# Small molecules in feces of Swiss Webster mice mono-colonized with Anaerostipes sp.

Germ-free adult male Swiss Webster mice were colonized with a single strain of Anaerostipes, a butyrate-producing Firmicute of the human gut. Feces were taken nine days later, with the mice on standard chow. Metabolites were identified by hydrophilic interaction chromatography with positive-mode mass spectrometry and matching to authentic standards.

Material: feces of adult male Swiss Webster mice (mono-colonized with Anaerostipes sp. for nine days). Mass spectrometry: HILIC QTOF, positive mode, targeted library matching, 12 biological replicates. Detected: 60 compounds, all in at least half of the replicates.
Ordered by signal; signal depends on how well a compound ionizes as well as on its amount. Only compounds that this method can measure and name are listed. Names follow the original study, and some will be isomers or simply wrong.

Creatinine; Arginine; Phenylalanine; Leucine or Norleucine: detected in 7 of 12; Allo-isoleucine or Isoleucine; Threonine: detected in 7 of 12; N6,N6,N6-Trimethyllysine; Glycerophosphocholine; Histidine; Glutamine; Lysine; Raffinose; Creatine; Betaine; Serine; 1-Methylnicotinamide; Alanine; Glutamic acid: detected in 7 of 12; Carnitine; Asparagine; 4-Guanidinobutanoic acid; Glycine: detected in 7 of 12; Methionine; Tryptophan; N-Acetylputrescine.
Histamine; Cytosine; 1-Methylguanidine: detected in 7 of 12; Acetylcarnitine; N-Acetyllysine; Linolenic acid; Thiamine; Inosine; Deoxycytidine; Aspartic acid; Acetylcholine: detected in 7 of 12; 5-Methylcytosine; Trigonelline; Tauroursodeoxycholic acid: detected in 7 of 12; Citrulline: detected in 7 of 12; Deoxycarnitine; Guanosine; Spermine; Ornithine; Cadaverine; Adipic acid: detected in 7 of 12; Trimethylamine N-oxide: detected in 7 of 12; 2-Aminoadipic acid: detected in 7 of 12; Adenine: detected in 7 of 12; 5-Methoxyindole-3-acetic acid.
5-Valerolactone; Diethanolamine: detected in 7 of 12; Agmatine; Cinnamic acid; Glucosamine; Riboflavin: detected in 7 of 12; 2-Methoxycinnamaldehyde: detected in 7 of 12; 5-Hydroxylysine: detected in 7 of 12; 3,5-Dimethoxyphenol; Biliverdin: detected in 7 of 12.

Creatinine is the leading compound, followed by a broad set of free amino acids including arginine, phenylalanine, leucine, isoleucine and threonine. Thiamine and trimethylamine N-oxide are among the lower-ranked compounds. The 12 replicates exceed the three to eight mice per group in this study, so some are likely repeated samples from the same animals.